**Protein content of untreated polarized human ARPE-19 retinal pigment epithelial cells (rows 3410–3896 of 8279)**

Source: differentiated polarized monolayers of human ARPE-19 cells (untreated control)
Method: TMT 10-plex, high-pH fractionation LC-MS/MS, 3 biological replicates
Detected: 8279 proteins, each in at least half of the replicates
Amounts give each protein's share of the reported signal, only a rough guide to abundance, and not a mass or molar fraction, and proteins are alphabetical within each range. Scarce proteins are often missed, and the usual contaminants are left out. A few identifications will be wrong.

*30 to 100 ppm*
AAAS [Q9NRG9]
AACS [Q86V21]
AARS2 [Q5JTZ9]
ABCB7 [O75027]
ABHD16A [O95870]
ABRAXAS1 [Q6UWZ7]
ABRAXAS2 [Q15018]
ACP1 [P24666]
ACSL5 [Q9ULC5]
ADAM15 [Q13444]
AFG2A [Q8NB90]
AGAP3 [Q96P47]
AIFM2 [Q9BRQ8]
AKAP1 [Q92667]
ALG1 [Q9BT22]
ALG2 [Q9H553]
ALG9 [A0A087WZ62]
AMIGO2 [Q86SJ2]
AMOTL2 [Q9Y2J4]
AMPH [P49418]
ANAPC5 [F5H0F9]
ANKRD28 [O15084]
AP1S2 [P56377]
APAF1 [O14727]
APBB2 [Q92870]
APIP [Q96GX9]
ARHGEF5 [Q12774]
ARL2 [P36404]
ARL8A [Q96BM9]
ARMC10 [Q8N2F6]
ARMCX3 [Q9UH62]
ARPC5L [Q9BPX5]
ARPP19 [H3BMD8]
ASCC2 [Q9H1I8]
ASPSCR1 [Q9BZE9]
ATE1 [F5GXE4]
ATF2 [P15336]
ATP5J2-PTCD1 [G3V325]
ATP6AP1 [Q15904]
ATP6V0A2 [Q9Y487]
ATP6V1F [Q16864]
ATP7A [Q04656]
ATP9A [O75110]
ATP9B [O43861]
B2M [H0YL18]
B3GAT3 [O94766]
BABAM2 [Q9NXR7]
BBX [Q8WY36]
BCKDK [O14874]
BCL2L1 [Q07817]
BCL9L [Q86UU0]
BLTP1 [Q2LD37]
BLTP3B [A0JNW5]
BPHL [Q86WA6]
BRD8 [Q9H0E9]
BTN2A1 [Q7KYR7]
C11orf54 [Q9H0W9]
C19orf53 [Q9UNZ5]
C1orf198 [Q9H425]
CACTIN [Q8WUQ7]
CALCOCO1 [Q9P1Z2]
CAMK1 [Q14012]
CAMK2G [Q5SWX3]
CAMLG [P49069]
CANT1 [Q8WVQ1]
CAPN7 [Q9Y6W3]
CARHSP1 [Q9Y2V2]
CBX8 [Q9HC52]
CCDC186 [Q7Z3E2]
CCDC90B [Q9GZT6]
CCND1 [P24385]
CCNT1 [O60563]
CD2BP2 [O95400]
CD99L2 [Q8TCZ2]
CDK5 [Q00535]
CDK7 [P50613]
CES2 [O00748]
CFAP20 [Q9Y6A4]
CGREF1 [Q99674]
CHCHD6 [J3QTA6]
CHD1 [O14646]
CHLSN [Q9BRJ6]
CHMP1B [Q7LBR1]
CHSY1 [Q86X52]
CLCN3 [P51790]
CNOT2 [Q9NZN8]
CNTNAP1 [P78357]
COA3 [Q9Y2R0]
COIL [P38432]
COMMD10 [Q9Y6G5]
COMMD4 [Q9H0A8]
COMMD5 [Q9GZQ3]
COQ9 [O75208]
CPSF4 [O95639]
CRBN [Q96SW2]
CRELD2 [Q6UXH1]
CRYZL1 [O95825]
CSNK1E [P49674]
CSNK1G2 [P78368]
CSTF2 [P33240]
CTBP2 [P56545]
CTDP1 [Q9Y5B0]
CTSL [P07711]
CWC15 [Q9P013]
CWF19L1 [Q69YN2]
CXXC1 [Q9P0U4]
CYBC1 [Q9BQA9]
DCUN1D1 [Q96GG9]
DDI2 [Q5TDH0]
DDRGK1 [Q96HY6]
DDT [J3KQ18]
DDX20 [Q9UHI6]
DDX31 [Q9H8H2]
DDX51 [Q8N8A6]
DECR2 [Q9NUI1]
DENND2A [Q9ULE3]
DFFA [O00273]
DHCR7 [Q9UBM7]
DHRS3 [O75911]
DIAPH3 [Q9NSV4]
DIMT1 [Q9UNQ2]
DIPK2A [Q8NDZ4]
DMXL1 [F5H269]
DNAJA3 [Q96EY1]
DNAJB12 [J3KPS0]
DNASE2 [O00115]
DNM1 [Q05193]
DOCK6 [Q96HP0]
DPF2 [Q92785]
DPY19L1 [Q2PZI1]
DTX3L [Q8TDB6]
DUSP3 [P51452]
DUT [P33316]
DYNLRB1 [B1AKR6]
EARS2 [Q5JPH6]
EDC3 [Q96F86]
EEF2K [O00418]
EFNB2 [P52799]
EIF2B2 [P49770]
EIF4E2 [B8ZZ50]
ELMOD2 [Q8IZ81]
ELP2 [Q6IA86]
EMC2 [Q15006]
EMC7 [Q9NPA0]
EMG1 [Q92979]
EOGT [Q5NDL2]
ERI3 [O43414]
EXOC6 [Q8TAG9]
EXOSC8 [Q96B26]
F2R [P25116]
FAM177A1 [Q8N128]
FAM20B [O75063]
FAR1 [Q8WVX9]
FARS2 [O95363]
FCGRT [P55899]
FKBP11 [Q9NYL4]
FKBP1A [P62942]
FN3K [Q9H479]
FN3KRP [Q9HA64]
FOSL2 [P15408]
FRG1 [Q14331]
FSD1 [Q9BTV5]
GALC [P54803]
GCA [P28676]
GCDH [Q92947]
GCLC [P48506]
GCLM [P48507]
GGA2 [Q9UJY4]
GGCX [P38435]
GGPS1 [O95749]
GHITM [Q9H3K2]
GLE1 [Q53GS7]
GLTP [Q9NZD2]
GMFB [P60983]
GMPPA [Q96IJ6]
GMPR2 [H0YNJ6]
GNAI1 [P63096]
GNL3L [Q9NVN8]
GPD1L [Q8N335]
GPRC5A [Q8NFJ5]
GRAMD2B [Q96HH9]
GSK3A [P49840]
GTF2H2 [Q13888]
GTF2H4 [Q92759]
H1-0 [P07305]
HACD2 [Q6Y1H2]
HACL1 [Q9UJ83]
HDHD5 [Q9BXW7]
HEATR3 [Q7Z4Q2]
HEATR5B [Q9P2D3]
HERC2 [O95714]
HMGA2 [F5H2A4]
HMGN3 [A0A087WZE9]
HNMT [P50135]
HPF1 [Q9NWY4]
HSD17B2 [P37059]
HSDL1 [Q3SXM5]
HYCC1 [Q9BYI3]
IDI1 [Q13907]
IFT81 [Q8WYA0]
IL1RAP [Q9NPH3]
INPP5F [Q9Y2H2]
INTS4 [Q96HW7]
INTS7 [Q9NVH2]
INTS9 [Q9NV88]
IPO11 [Q9UI26]
IPO8 [O15397]
IQSEC1 [Q6DN90]
ITGA4 [A0A087WX37]
ITPA [Q9BY32]
JPH2 [Q9BR39]
KCNAB2 [Q13303]
KCNMA1 [Q12791]
KCNN4 [O15554]
KIF3B [O15066]
KNTC1 [P50748]
LAYN [Q6UX15]
LEO1 [Q8WVC0]
LHPP [Q9H008]
LIG4 [P49917]
LMF2 [Q9BU23]
LPGAT1 [Q92604]
LPIN1 [Q14693]
LRCH3 [Q96II8]
LRRC41 [Q15345]
LRRC57 [Q8N9N7]
LRRC8D [Q7L1W4]
LSM12 [Q3MHD2]
LUC7L [Q9NQ29]
MAD2L1 [Q13257]
MAEA [E7ESC7]
MAK16 [Q9BXY0]
MAP3K7 [O43318]
MARK3 [P27448]
MBNL1 [Q9NR56]
MBOAT2 [Q6ZWT7]
MCCC1 [Q96RQ3]
MED14 [O60244]
MED17 [Q9NVC6]
MEMO1 [Q9Y316]
MGRN1 [K7EPJ5]
MIB1 [Q86YT6]
MIB2 [Q96AX9]
MIER1 [Q8N108]
MIF [P14174]
MIOS [Q9NXC5]
MIX23 [Q4VC31]
MMAB [Q96EY8]
MMP15 [P51511]
MPHOSPH6 [Q99547]
MRPL13 [Q9BYD1]
MRPL2 [Q5T653]
MRPL22 [J3KQY1]
MRPL38 [Q96DV4]
MRPL49 [Q13405]
MRPS2 [Q9Y399]
MRPS23 [Q9Y3D9]
MRPS6 [P82932]
MRRF [Q96E11]
MT2A [P02795]
MTIF2 [P46199]
MTMR12 [Q9C0I1]
MTMR9 [Q96QG7]
MTX2 [O75431]
MYL6B [P14649]
NADK2 [Q4G0N4]
NAGA [P17050]
NCAPH [Q15003]
NCBP2 [P52298]
NCBP3 [Q53F19]
NCDN [Q9UBB6]
NDC1 [Q9BTX1]
NDC80 [O14777]
NDE1 [Q9NXR1]
NDRG3 [Q9UGV2]
NDUFC2 [O95298]
NDUFS4 [O43181]
NDUFS6 [O75380]
NDUFS7 [F5GXJ1]
NEGR1 [Q7Z3B1]
NEK1 [Q96PY6]
NEK6 [Q9HC98]
NFS1 [Q9Y697]
NFYC [Q13952]
NGLY1 [Q96IV0]
NHP2 [Q9NX24]
NKTR [P30414]
NLRX1 [Q86UT6]
NOC4L [Q9BVI4]
NOSIP [Q9Y314]
NRBP2 [Q9NSY0]
NSD2 [O96028]
NSD3 [Q9BZ95]
NSRP1 [Q9H0G5]
NSUN5 [Q96P11]
NUP58 [Q9BVL2]
OGFR [Q9NZT2]
OSBPL10 [Q9BXB5]
OSBPL1A [Q9BXW6]
OTULIN [Q96BN8]
OXA1L [J3KNA0]
PAK1 [Q13153]
PARD6B [Q9BYG5]
PARG [Q86W56]
PAXX [Q9BUH6]
PCYOX1L [Q8NBM8]
PCYT2 [Q99447]
PDE12 [Q6L8Q7]
PDK1 [Q15118]
PHACTR4 [Q8IZ21]
PHKA1 [P46020]
PIGG [Q5H8A4]
PIK3CB [P42338]
PIN4 [Q9Y237]
PITHD1 [Q9GZP4]
PITPNM1 [O00562]
PLCD1 [P51178]
PLD1 [Q13393]
PMVK [Q15126]
PNMA2 [Q9UL42]
PNO1 [Q9NRX1]
PNPLA8 [Q9NP80]
POLD2 [A0A087WWF6]
POLDIP2 [Q9Y2S7]
POLR2E [P19388]
POLR2G [P62487]
POLR3B [Q9NW08]
PPAT [Q06203]
PPOX [P50336]
PPP2R5C [Q13362]
PPP4C [P60510]
PRAF2 [O60831]
PRCC [Q92733]
PREPL [Q4J6C6]
PRPF39 [Q86UA1]
PRPS2 [P11908]
PSMB8 [P28062]
PTPN13 [Q12923]
PTPRE [P23469]
PTRH2 [J3KQ48]
PTRHD1 [Q6GMV3]
PVR [P15151]
RAB3B [P20337]
RAB4A [P20338]
RAB9A [P51151]
RALGAPA1 [Q6GYQ0]
RBM42 [Q9BTD8]
RBM7 [Q9Y580]
RBSN [Q9H1K0]
RCOR3 [Q9P2K3]
RIN1 [Q13671]
RIPOR1 [Q6ZS17]
RLBP1 [P12271]
RMDN3 [Q96TC7]
RPA3 [P35244]
RPL29 [P47914]
RPRD1A [Q96P16]
RPS23 [P62266]
RPS6KA1 [Q15418]
RPS6KA4 [O75676]
RPTOR [Q8N122]
RRAGB [Q5VZM2]
RRM2 [P31350]
RRM2B [Q7LG56]
RRP15 [Q9Y3B9]
RSBN1 [Q5VWQ0]
RTF2 [Q9BY42]
RTKN [Q9BST9]
S100A16 [Q96FQ6]
S100A2 [P29034]
SAP30BP [J3QQJ0]
SCAF4 [O95104]
SCLY [Q96I15]
SEC61B [P60468]
SEMA4B [Q9NPR2]
SENP3 [Q9H4L4]
SETD1A [O15047]
SETDB1 [Q15047]
SLAIN2 [Q9P270]
SLC15A4 [Q8N697]
SLC25A22 [Q9H936]
SLC27A2 [O14975]
SLC27A4 [Q6P1M0]
SLC39A14 [Q15043]
SLC39A6 [Q13433]
SLC7A5 [Q01650]
SLC9A7 [A0A087WXD1]
SMAD2 [Q15796]
SMAP1 [Q8IYB5]
SMPD1 [P17405]
SMPDL3B [Q92485]
SNAPIN [O95295]
SNRPE [P62304]
SNRPF [P62306]
SNX14 [Q9Y5W7]
SNX18 [Q96RF0]
SPAST [Q9UBP0]
SPATA20 [Q8TB22]
SPCS3 [P61009]
SPG7 [Q9UQ90]
SRPK1 [Q5R363]
STK10 [O94804]
STK25 [O00506]
SUDS3 [Q9H7L9]
SUMO3 [A8MU27]
SUPV3L1 [Q8IYB8]
SYDE1 [Q6ZW31]
SYNJ2BP-COX16 [A0A087WYV9]
SYVN1 [Q86TM6]
TAOK3 [Q9H2K8]
TASOR2 [Q5VWN6]
TBC1D13 [Q9NVG8]
TBC1D22A [Q8WUA7]
TCP11L1 [E9PJ55]
TDRD7 [Q8NHU6]
TEP1 [Q99973]
THEM6 [Q8WUY1]
TIMM21 [Q9BVV7]
TLE3 [H0YL70]
TMEM109 [Q9BVC6]
TMEM131 [Q92545]
TMEM192 [Q8IY95]
TMEM209 [Q96SK2]
TMEM245 [Q9H330]
TMX2 [Q9Y320]
TNPO2 [O14787]
TOMM22 [Q9NS69]
TOMM5 [Q8N4H5]
TOR4A [Q9NXH8]
TOX4 [O94842]
TP53I3 [Q53FA7]
TP53RK [Q96S44]
TPCN1 [Q9ULQ1]
TPMT [P51580]
TRA2A [Q13595]
TRAM2 [Q15035]
TRAPPC12 [Q8WVT3]
TRAPPC6B [Q86SZ2]
TRIM22 [Q8IYM9]
TRIM24 [O15164]
TRIM3 [O75382]
TRIM5 [Q9C035]
TRMT5 [Q32P41]
TRMT6 [Q9UJA5]
TRNT1 [Q96Q11]
TRUB1 [Q8WWH5]
TSPAN10 [A0A087WWT4]
TTC7B [Q86TV6]
TXLNG [Q9NUQ3]
TXN2 [Q99757]
TXNRD2 [Q9NNW7]
U2AF1 [Q01081]
UBA5 [Q9GZZ9]
UBAP2 [Q5T6F2]
UBE2H [P62256]
UBL5 [Q9BZL1]
UBR1 [Q8IWV7]
UBR7 [Q8N806]
UBTD2 [Q8WUN7]
UIMC1 [Q96RL1]
UNK [Q9C0B0]
UPF3B [Q9BZI7]
UPP1 [Q16831]
URB2 [Q14146]
USP16 [Q9Y5T5]
USP19 [O94966]
USP22 [Q9UPT9]
USP40 [Q9NVE5]
UTP18 [Q9Y5J1]
UTP3 [Q9NQZ2]
VANGL1 [Q8TAA9]
VEZF1 [Q14119]
VPS13D [Q5THJ4]
VPS16 [Q9H269]
VPS51 [Q9UID3]
VTI1B [Q9UEU0]
WASH2P [Q6VEQ5]
WASL [O00401]
WDHD1 [O75717]
WDR26 [Q9H7D7]
WIPF2 [Q8TF74]
XPO4 [F2Z2X4]
YAP1 [P46937]
YTHDF1 [Q9BYJ9]
ZNF207 [X6R4W8]
ZNF318 [Q5VUA4]
ZNFX1 [Q9P2E3]